# Ovis aries JEQ12_010803 – Thioredoxin domain-containing protein 5

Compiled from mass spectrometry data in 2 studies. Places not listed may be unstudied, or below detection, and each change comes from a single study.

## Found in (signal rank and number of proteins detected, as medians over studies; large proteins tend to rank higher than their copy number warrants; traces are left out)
  liver: no. 510 of 4800 (1 study)

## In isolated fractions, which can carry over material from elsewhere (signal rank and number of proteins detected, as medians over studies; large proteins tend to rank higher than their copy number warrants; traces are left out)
  amniotic epithelial cells, microvesicle-depleted culture medium: no. 360 of 2100 (1 study)
  amniotic epithelial cells, culture medium: no. 470 of 2400 (1 study)